== gbcA (Glycine betaine monooxygenase oxygenase subunit), Pseudomonas aeruginosa [Q9HTF4] ==

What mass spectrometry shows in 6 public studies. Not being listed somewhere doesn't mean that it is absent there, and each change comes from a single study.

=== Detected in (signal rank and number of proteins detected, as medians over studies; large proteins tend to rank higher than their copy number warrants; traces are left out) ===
* cultured cells  rank 1600 of 3900 (5 studies, 960 to 2100)
* cultured cells (Pseudomonas aeruginosa with Pseudomonas phage WCHPA-P1)  rank 2200 of 3400 (1 study)

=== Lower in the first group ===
* oxaborole-resistant mutant 10 vs wild type — Pseudomonas aeruginosa cultured in LB medium to early stationary phase — 2x (n=4)
* oxaborole-resistant mutant 11 vs wild type — Pseudomonas aeruginosa cultured in LB medium to early stationary phase — 2.3x (n=4)
* 24 h carbon starvation (after nitrogen starvation) vs 48 h nitrogen starvation — Pseudomonas aeruginosa UCBPP-PA14 cells in MOPS minimal medium — 5.5x (n=4)
* nutrient-replete growth vs 48 h nitrogen starvation — Pseudomonas aeruginosa UCBPP-PA14 cells in MOPS minimal medium — 18x (n=4)